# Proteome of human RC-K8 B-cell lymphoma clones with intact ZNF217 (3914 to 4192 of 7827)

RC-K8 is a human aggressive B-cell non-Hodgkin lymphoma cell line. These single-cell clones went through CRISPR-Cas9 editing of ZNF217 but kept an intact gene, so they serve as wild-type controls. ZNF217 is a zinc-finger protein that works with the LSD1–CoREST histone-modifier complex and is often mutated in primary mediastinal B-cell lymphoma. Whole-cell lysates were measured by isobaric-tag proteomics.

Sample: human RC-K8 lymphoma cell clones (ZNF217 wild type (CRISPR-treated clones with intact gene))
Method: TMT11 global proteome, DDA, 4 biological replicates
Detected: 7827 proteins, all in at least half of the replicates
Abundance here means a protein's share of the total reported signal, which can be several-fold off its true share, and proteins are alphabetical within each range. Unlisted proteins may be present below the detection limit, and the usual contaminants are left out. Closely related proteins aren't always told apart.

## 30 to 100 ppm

| Gene | Protein id | Description |
| --- | --- | --- |
| ABHD11 | Q8NFV4 | sn-1-specific diacylglycerol lipase ABHD11 |
| ABHD14B | Q96IU4 | Putative protein-lysine deacylase ABHD14B |
| ABRAXAS1 | Q6UWZ7 | BRCA1-A complex subunit Abraxas 1 |
| ACD | Q96AP0 | Adrenocortical dysplasia protein homolog |
| AK6 | Q9Y3D8 | Adenylate kinase isoenzyme 6 |
| AMBRA1 | Q9C0C7 | Activating molecule in BECN1-regulated autophagy protein 1 |
| ANKRD20A12P | Q8NF67 | Putative ankyrin repeat domain-containing protein 20A12 pseudogene |
| ANKRD54 | Q6NXT1 | Ankyrin repeat domain-containing protein 54 |
| APMAP | Q9HDC9 | Adipocyte plasma membrane-associated protein |
| ARFRP1 | Q13795 | ADP-ribosylation factor-related protein 1 |
| ARHGAP35 | Q9NRY4 | Rho GTPase-activating protein 35 |
| ARHGEF11 | O15085 | Rho guanine nucleotide exchange factor 11 |
| ARID3B | Q8IVW6 | AT-rich interactive domain-containing protein 3B |
| ARMC9 | Q7Z3E5 | LisH domain-containing protein ARMC9 |
| ASAH1 | Q13510 | Acid ceramidase |
| ATAD3B | Q5T9A4 | ATPase family AAA domain-containing protein 3B |
| ATP1A3 | P13637 | Sodium/potassium-transporting ATPase subunit alpha-3 |
| ATP5F1D | P30049 | ATP synthase F(1) complex subunit delta, mitochondrial |
| ATP5MK | Q96IX5 | ATP synthase F(0) complex subunit k, mitochondrial |
| BCL2L13 | Q9BXK5 | Bcl-2-like protein 13 |
| BDH1 | Q02338 | D-beta-hydroxybutyrate dehydrogenase, mitochondrial |
| BDP1 | A6H8Y1 | Transcription factor TFIIIB component B'' homolog |
| BEND3 | Q5T5X7 | BEN domain-containing protein 3 |
| BICD2 | Q8TD16 | Protein bicaudal D homolog 2 |
| BIRC5 | O15392 | Baculoviral IAP repeat-containing protein 5 |
| BORCS6 | Q96GS4 | BLOC-1-related complex subunit 6 |
| BRPF1 | P55201 | Peregrin |
| BSDC1 | Q9NW68 | BSD domain-containing protein 1 |
| C11orf54 | Q9H0W9 | Ester hydrolase C11orf54 |
| C15orf40 | Q8WUR7 | UPF0235 protein C15orf40 |
| C19orf53 | Q9UNZ5 | Leydig cell tumor 10 kDa protein homolog |
| CCDC102A | Q96A19 | Coiled-coil domain-containing protein 102A |
| CCDC134 | Q9H6E4 | Coiled-coil domain-containing protein 134 |
| CCDC137 | Q6PK04 | Coiled-coil domain-containing protein 137 |
| CD19 | P15391 | B-lymphocyte antigen CD19 |
| CD274 | Q9NZQ7 | Programmed cell death 1 ligand 1 |
| CD38 | P28907 | ADP-ribosyl cyclase/cyclic ADP-ribose hydrolase 1 |
| CD40 | P25942 | Tumor necrosis factor receptor superfamily member 5 |
| CDK13 | Q14004 | Cyclin-dependent kinase 13 |
| CDK7 | P50613 | Cyclin-dependent kinase 7 |
| CEP120 | Q8N960 | Centrosomal protein of 120 kDa |
| CERS2 | Q96G23 | Ceramide synthase 2 |
| CHID1 | Q9BWS9 | Chitinase domain-containing protein 1 |
| CLN5 | O75503 | Bis(monoacylglycero)phosphate synthase CLN5 |
| CLPTM1L | Q96KA5 | Lipid scramblase CLPTM1L |
| CMC1 | Q7Z7K0 | COX assembly mitochondrial protein homolog |
| CMC4 | P56277 | Cx9C motif-containing protein 4 |
| COPS7B | Q9H9Q2 | COP9 signalosome complex subunit 7b |
| COQ6 | Q9Y2Z9 | Ubiquinone biosynthesis monooxygenase COQ6, mitochondrial |
| COQ9 | O75208 | Ubiquinone biosynthesis protein COQ9, mitochondrial |
| CRTC2 | Q53ET0 | CREB-regulated transcription coactivator 2 |
| CUL9 | Q8IWT3 | Cullin-9 |
| CUTC | Q9NTM9 | Copper homeostasis protein cutC homolog |
| DCP2 | Q8IU60 | m7GpppN-mRNA hydrolase |
| DDA1 | Q9BW61 | DET1- and DDB1-associated protein 1 |
| DERA | Q9Y315 | Deoxyribose-phosphate aldolase |
| DHRS7B | Q6IAN0 | Dehydrogenase/reductase SDR family member 7B |
| DHX34 | Q14147 | Probable ATP-dependent RNA helicase DHX34 |
| DIAPH2 | O60879 | Protein diaphanous homolog 2 |
| DMD | P11532 | Dystrophin |
| DNAAF10 | Q96MX6 | Dynein axonemal assembly factor 10 |
| DNAAF2 | Q9NVR5 | Protein kintoun |
| DNAJB5 | O75953 | DnaJ homolog subfamily B member 5 |
| DNMBP | Q6XZF7 | Dynamin-binding protein |
| DNTTIP1 | Q9H147 | Deoxynucleotidyltransferase terminal-interacting protein 1 |
| DOCK6 | Q96HP0 | Dedicator of cytokinesis protein 6 |
| DOT1L | Q8TEK3 | Histone-lysine N-methyltransferase, H3 lysine-79 specific |
| DUSP11 | O75319 | RNA/RNP complex-1-interacting phosphatase |
| DUSP12 | Q9UNI6 | Dual specificity protein phosphatase 12 |
| EARS2 | Q5JPH6 | Nondiscriminating glutamyl-tRNA synthetase EARS2, mitochondrial |
| ELMOD2 | Q8IZ81 | ELMO domain-containing protein 2 |
| ENOPH1 | Q9UHY7 | Enolase-phosphatase E1 |
| EPC2 | Q52LR7 | Enhancer of polycomb homolog 2 |
| EPHB2 | P29323 | Ephrin type-B receptor 2 |
| EPM2AIP1 | Q7L775 | EPM2A-interacting protein 1 |
| ERCC1 | P07992 | DNA excision repair protein ERCC-1 |
| EXD2 | Q9NVH0 | Exonuclease 3'-5' domain-containing protein 2 |
| EXO1 | Q9UQ84 | Exonuclease 1 |
| EXOSC5 | Q9NQT4 | Exosome complex component RRP46 |
| FASTKD2 | Q9NYY8 | FAST kinase domain-containing protein 2, mitochondrial |
| FBRS | Q9HAH7 | Probable fibrosin-1 |
| FBXO5 | Q9UKT4 | F-box only protein 5 |
| FBXO7 | Q9Y3I1 | F-box only protein 7 |
| FBXW11 | Q9UKB1 | F-box/WD repeat-containing protein 11 |
| FCHSD1 | Q86WN1 | F-BAR and double SH3 domains protein 1 |
| FCSK | Q8N0W3 | L-fucose kinase |
| FHIP2A | Q5W0V3 | FHF complex subunit HOOK interacting protein 2A |
| FIGNL1 | Q6PIW4 | Fidgetin-like protein 1 |
| FMNL2 | Q96PY5 | Formin-like protein 2 |
| FN3KRP | Q9HA64 | Ketosamine-3-kinase |
| GAMT | Q14353 | Guanidinoacetate N-methyltransferase |
| GAN | Q9H2C0 | Gigaxonin |
| GCSH | P23434 | Glycine cleavage system H protein, mitochondrial |
| GEMIN2 | O14893 | Gem-associated protein 2 |
| GEMIN4 | P57678 | Gem-associated protein 4 |
| GGPS1 | O95749 | Geranylgeranyl pyrophosphate synthase |
| GINS4 | Q9BRT9 | DNA replication complex GINS protein SLD5 |
| GM2A | P17900 | Ganglioside GM2 activator |
| GMNN | O75496 | Geminin |
| GNAS | P63092 | Guanine nucleotide-binding protein G(s) subunit alpha isoforms short |
| GPBP1 | Q86WP2 | Vasculin |
| GRK6 | P43250 | G protein-coupled receptor kinase 6 |
| H0YIV9 | H0YIV9 | Glutamyl-tRNA(Gln) amidotransferase subunit C, mitochondrial |
| HAUS7 | Q99871 | HAUS augmin-like complex subunit 7 |
| HDHD2 | Q9H0R4 | Haloacid dehalogenase-like hydrolase domain-containing protein 2 |
| HLA-DQB1 | P01920 | HLA class II histocompatibility antigen, DQ beta 1 chain |
| HMGA1 | P17096 | High mobility group protein HMG-I/HMG-Y |
| HNRNPLL | Q8WVV9 | Heterogeneous nuclear ribonucleoprotein L-like |
| HOMER3 | Q9NSC5 | Homer protein homolog 3 |
| HOOK2 | Q96ED9 | Protein Hook homolog 2 |
| HPS6 | Q86YV9 | BLOC-2 complex member HPS6 |
| HSBP1 | O75506 | Heat shock factor-binding protein 1 |
| HSH2D | Q96JZ2 | Hematopoietic SH2 domain-containing protein |
| HVCN1 | Q96D96 | Voltage-gated hydrogen channel 1 |
| IL21R | Q9HBE5 | Interleukin-21 receptor |
| IRF9 | Q00978 | Interferon regulatory factor 9 |
| KAT6B | Q8WYB5 | Histone acetyltransferase KAT6B |
| KDM4A | O75164 | Lysine-specific demethylase 4A |
| KDM5B | Q9UGL1 | Lysine-specific demethylase 5B |
| KIAA1191 | Q96A73 | Putative monooxygenase p33MONOX |
| KMO | O15229 | Kynurenine 3-monooxygenase |
| KMT2E | Q8IZD2 | Inactive histone-lysine N-methyltransferase 2E |
| L1CAM | P32004 | Neural cell adhesion molecule L1 |
| LCLAT1 | Q6UWP7 | Lysocardiolipin acyltransferase 1 |
| LCMT1 | Q9UIC8 | Leucine carboxyl methyltransferase 1 |
| LIAS | O43766 | Lipoyl synthase, mitochondrial |
| LIPE | Q05469 | Hormone-sensitive lipase |
| LSM12 | Q3MHD2 | Protein LSM12 |
| M6PR | P20645 | Cation-dependent mannose-6-phosphate receptor |
| MAPK14 | Q16539 | Mitogen-activated protein kinase 14 |
| MARK2 | Q7KZI7 | Serine/threonine-protein kinase MARK2 |
| MED26 | O95402 | Mediator of RNA polymerase II transcription subunit 26 |
| MEF2C | Q06413 | Myocyte-specific enhancer factor 2C |
| MEMO1 | Q9Y316 | Protein MEMO1 |
| METTL13 | Q8N6R0 | eEF1A lysine and N-terminal methyltransferase |
| METTL15 | A6NJ78 | 12S rRNA N(4)-cytidine methyltransferase METTL15 |
| MGLL | Q99685 | Monoglyceride lipase |
| MICU1 | Q9BPX6 | Calcium uptake protein 1, mitochondrial |
| MITD1 | Q8WV92 | MIT domain-containing protein 1 |
| MKNK2 | Q9HBH9 | MAP kinase-interacting serine/threonine-protein kinase 2 |
| MRPL51 | Q4U2R6 | Large ribosomal subunit protein mL51 |
| MRPS17 | Q9Y2R5 | Small ribosomal subunit protein uS17m |
| MRPS21 | P82921 | Small ribosomal subunit protein bS21m |
| MRPS6 | P82932 | Small ribosomal subunit protein bS6m |
| MSRA | Q9UJ68 | Mitochondrial peptide methionine sulfoxide reductase |
| MTCL1 | Q9Y4B5 | Microtubule cross-linking factor 1 |
| MTRR | Q9UBK8 | Methionine synthase reductase |
| MYD88 | Q99836 | Myeloid differentiation primary response protein MyD88 |
| MYO1G | B0I1T2 | Unconventional myosin-Ig |
| N4BP2L2 | Q92802 | NEDD4-binding protein 2-like 2 |
| NAGA | P17050 | Alpha-N-acetylgalactosaminidase |
| NAGK | Q9UJ70 | N-acetyl-D-glucosamine kinase |
| NCDN | Q9UBB6 | Neurochondrin |
| NDUFAF7 | Q7L592 | Protein arginine methyltransferase NDUFAF7, mitochondrial |
| NDUFS5 | O43920 | NADH dehydrogenase [ubiquinone] iron-sulfur protein 5 |
| NECAP1 | Q8NC96 | Adaptin ear-binding coat-associated protein 1 |
| NEK1 | Q96PY6 | Serine/threonine-protein kinase Nek1 |
| NFATC2IP | Q8NCF5 | NFATC2-interacting protein |
| NIPSNAP3A | Q9UFN0 | Protein NipSnap homolog 3A |
| NOL12 | Q9UGY1 | Nucleolar protein 12 |
| NPC1 | O15118 | NPC intracellular cholesterol transporter 1 |
| NRP2 | O60462 | Neuropilin-2 |
| NSMCE1 | Q8WV22 | Non-structural maintenance of chromosomes element 1 homolog |
| NSMCE4A | Q9NXX6 | Non-structural maintenance of chromosomes element 4 homolog A |
| NT5C | Q8TCD5 | 5'(3')-deoxyribonucleotidase, cytosolic type |
| NUBPL | Q8TB37 | Iron-sulfur cluster transfer protein NUBPL |
| NUDT19 | A8MXV4 | Acyl-coenzyme A diphosphatase NUDT19 |
| NUDT4/NUDT4B | Q9NZJ9 | Diphosphoinositol polyphosphate phosphohydrolase 2 |
| NUDT9 | Q9BW91 | ADP-ribose pyrophosphatase, mitochondrial |
| NUS1 | Q96E22 | Dehydrodolichyl diphosphate synthase complex subunit NUS1 |
| OARD1 | Q9Y530 | ADP-ribose glycohydrolase OARD1 |
| OGFR | Q9NZT2 | Opioid growth factor receptor |
| PAK1 | Q13153 | Serine/threonine-protein kinase PAK 1 |
| PARVB | Q9HBI1 | Beta-parvin |
| PDCD10 | Q9BUL8 | Programmed cell death protein 10 |
| PDCD2L | Q9BRP1 | Programmed cell death protein 2-like |
| PDZD8 | Q8NEN9 | PDZ domain-containing protein 8 |
| PET100 | P0DJ07 | Protein PET100 homolog, mitochondrial |
| PGRMC1 | O00264 | Membrane-associated progesterone receptor component 1 |
| PI4K2B | Q8TCG2 | Phosphatidylinositol 4-kinase type 2-beta |
| PIGT | Q969N2 | GPI-anchor transamidase component PIGT |
| PIP4K2A | P48426 | Phosphatidylinositol 5-phosphate 4-kinase type-2 alpha |
| PITPNM1 | O00562 | Membrane-associated phosphatidylinositol transfer protein 1 |
| PNPLA8 | Q9NP80 | Calcium-independent phospholipase A2-gamma |
| POLE3 | Q9NRF9 | DNA polymerase epsilon subunit 3 |
| POLR2I | P36954 | DNA-directed RNA polymerase II subunit RPB9 |
| PPIL1 | Q9Y3C6 | Peptidyl-prolyl cis-trans isomerase-like 1 |
| PRDX3 | P30048 | Thioredoxin-dependent peroxide reductase, mitochondrial |
| PRELID3B | Q9Y3B1 | PRELI domain containing protein 3B |
| PRKCI | P41743 | Protein kinase C iota type |
| PRR12 | Q9ULL5 | Proline-rich protein 12 |
| PSMB10 | P40306 | Proteasome subunit beta type-10 |
| PSMG2 | Q969U7 | Proteasome assembly chaperone 2 |
| PTP4A2 | Q12974 | Protein tyrosine phosphatase type IVA 2 |
| PURB | Q96QR8 | Transcriptional regulator protein Pur-beta |
| RAB11B | Q15907 | Ras-related protein Rab-11B |
| RAB1B/RAB1C | Q9H0U4 | Ras-related protein Rab-1B |
| RAB2A | P61019 | Ras-related protein Rab-2A |
| RASA2 | Q15283 | Ras GTPase-activating protein 2 |
| RBM3 | P98179 | RNA-binding protein 3 |
| REXO1 | Q8N1G1 | RNA exonuclease 1 homolog |
| RHEB | Q15382 | GTP-binding protein Rheb |
| RHOT1 | Q8IXI2 | Mitochondrial Rho GTPase 1 |
| RIOK2 | Q9BVS4 | Serine/threonine-protein kinase RIO2 |
| RIPK2 | O43353 | Receptor-interacting serine/threonine-protein kinase 2 |
| RNF25 | Q96BH1 | E3 ubiquitin-protein ligase RNF25 |
| RNPC3 | Q96LT9 | RNA-binding region-containing protein 3 |
| RPUSD4 | Q96CM3 | Pseudouridylate synthase RPUSD4, mitochondrial |
| RUNX1 | Q01196 | Runt-related transcription factor 1 |
| RUNX3 | Q13761 | Runt-related transcription factor 3 |
| SAP130 | Q9H0E3 | Histone deacetylase complex subunit SAP130 |
| SCARB2 | Q14108 | Lysosome membrane protein 2 |
| SELENOS | Q9BQE4 | Selenoprotein S |
| SENP5 | Q96HI0 | Sentrin-specific protease 5 |
| SGF29 | Q96ES7 | SAGA-associated factor 29 |
| SGO1 | Q5FBB7 | Shugoshin 1 |
| SHPK | Q9UHJ6 | Sedoheptulokinase |
| SHTN1 | A0MZ66 | Shootin-1 |
| SIL1 | Q9H173 | Nucleotide exchange factor SIL1 |
| SIN3B | O75182 | Paired amphipathic helix protein Sin3b |
| SIPA1 | Q96FS4 | Signal-induced proliferation-associated protein 1 |
| SIRT5 | Q9NXA8 | NAD-dependent protein deacylase sirtuin-5, mitochondrial |
| SLAIN1 | Q8ND83 | SLAIN motif-containing protein 1 |
| SLC12A4 | Q9UP95 | Solute carrier family 12 member 4 |
| SLC25A22 | Q9H936 | Mitochondrial glutamate carrier 1 |
| SLC2A1 | P11166 | Solute carrier family 2, facilitated glucose transporter member 1 |
| SLC30A9 | Q6PML9 | Proton-coupled zinc antiporter SLC30A9, mitochondrial |
| SLC43A3 | Q8NBI5 | Equilibrative nucleobase transporter 1 |
| SMYD5 | Q6GMV2 | Protein-lysine N-trimethyltransferase SMYD5 |
| SNAPC4 | Q5SXM2 | snRNA-activating protein complex subunit 4 |
| SNF8 | Q96H20 | Vacuolar-sorting protein SNF8 |
| SNRPG/SNRPGP15 | P62308 | Small nuclear ribonucleoprotein G |
| SNX12 | Q9UMY4 | Sorting nexin-12 |
| SPICE1 | Q8N0Z3 | Spindle and centriole-associated protein 1 |
| SRA1 | Q9HD15 | Steroid receptor RNA activator 1 |
| SSR1 | P43307 | Translocon-associated protein subunit alpha |
| STRIP1 | Q5VSL9 | Striatin-interacting protein 1 |
| STX18 | Q9P2W9 | Syntaxin-18 |
| STX4 | Q12846 | Syntaxin-4 |
| STX8 | Q9UNK0 | Syntaxin-8 |
| SUMO2 | P61956 | Small ubiquitin-related modifier 2 |
| TAF10 | Q12962 | Transcription initiation factor TFIID subunit 10 |
| TANGO6 | Q9C0B7 | Transport and Golgi organization protein 6 homolog |
| TECR | Q9NZ01 | Very-long-chain enoyl-CoA reductase |
| THAP12 | O43422 | 52 kDa repressor of the inhibitor of the protein kinase |
| TIMELESS | Q9UNS1 | Protein timeless homolog |
| TK1 | P04183 | Thymidine kinase, cytosolic |
| TMEM109 | Q9BVC6 | Voltage-gated monoatomic cation channel TMEM109 |
| TMEM126A | Q9H061 | Transmembrane protein 126A |
| TMEM87A | Q8NBN3 | Transmembrane protein 87A |
| TNFRSF4 | P43489 | Tumor necrosis factor receptor superfamily member 4 |
| TOR1AIP2 | Q8NFQ8 | Torsin-1A-interacting protein 2 |
| TP53RK | Q96S44 | EKC/KEOPS complex subunit TP53RK |
| TRA2A | Q13595 | Transformer-2 protein homolog alpha |
| TRAF7 | Q6Q0C0 | E3 ubiquitin-protein ligase TRAF7 |
| TRAPPC13 | A5PLN9 | Trafficking protein particle complex subunit 13 |
| TRIM27 | P14373 | Zinc finger protein RFP |
| TRIM32 | Q13049 | E3 ubiquitin-protein ligase TRIM32 |
| TRIM5 | Q9C035 | Tripartite motif-containing protein 5 |
| TUBA4A | P68366 | Tubulin alpha-4A chain |
| TUBGCP6 | Q96RT7 | Gamma-tubulin complex component 6 |
| UBAC1 | Q9BSL1 | Ubiquitin-associated domain-containing protein 1 |
| UBE2H | P62256 | Ubiquitin-conjugating enzyme E2 H |
| UBE2Q1 | Q7Z7E8 | Ubiquitin-conjugating enzyme E2 Q1 |
| UQCRQ | O14949 | Cytochrome b-c1 complex subunit 8 |
| USE1 | Q9NZ43 | Vesicle transport protein USE1 |
| VPS13D | Q5THJ4 | Intermembrane lipid transfer protein VPS13D |
| VPS26A | O75436 | Vacuolar protein sorting-associated protein 26A |
| VTI1A | Q96AJ9 | Vesicle transport through interaction with t-SNAREs homolog 1A |
| WDR89 | Q96FK6 | WD repeat-containing protein 89 |
| YRDC | Q86U90 | Threonylcarbamoyl-AMP synthase |
| YY1 | P25490 | Transcriptional repressor protein YY1 |
| ZBTB1 | Q9Y2K1 | Zinc finger and BTB domain-containing protein 1 |
| ZBTB40 | Q9NUA8 | Zinc finger and BTB domain-containing protein 40 |
| ZC3H12D | A2A288 | Probable ribonuclease ZC3H12D |
| ZFPL1 | O95159 | Zinc finger protein-like 1 |
| ZFYVE19 | Q96K21 | Abscission/NoCut checkpoint regulator |
| ZNF384 | Q8TF68 | Zinc finger protein 384 |
| ZNF48 | Q96MX3 | Zinc finger protein 48 |